# AT3g56820/T8M16_150 (At3g56820) in Arabidopsis thaliana

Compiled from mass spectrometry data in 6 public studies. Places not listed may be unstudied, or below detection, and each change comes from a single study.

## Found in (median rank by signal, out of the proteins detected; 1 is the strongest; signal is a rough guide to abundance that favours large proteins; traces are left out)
seed: no. 2200 of 7800 (1 study)
mature pollen: no. 1900 of 3700 (1 study)
root: no. 3000 of 6200 (2 studies, 2700 to 3300)
whole plant: no. 4100 of 10000 (1 study)

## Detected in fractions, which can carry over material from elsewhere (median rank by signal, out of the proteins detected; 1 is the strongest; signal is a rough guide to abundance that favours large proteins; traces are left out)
seed, monosomes: no. 1000 of 6300 (1 study)

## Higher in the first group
seeds of Arabidopsis thaliana accession Cvi-0 vs seeds of Arabidopsis thaliana accession Col-0 | Cvi-0 vs Col-0, imbibed seeds, monosomal fraction | 2.7-fold (n=3)

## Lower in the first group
seeds of Arabidopsis thaliana accession Cvi-0 | imbibed (48 h) vs after-ripened seeds, monosomal fraction | 2.2-fold (n=3)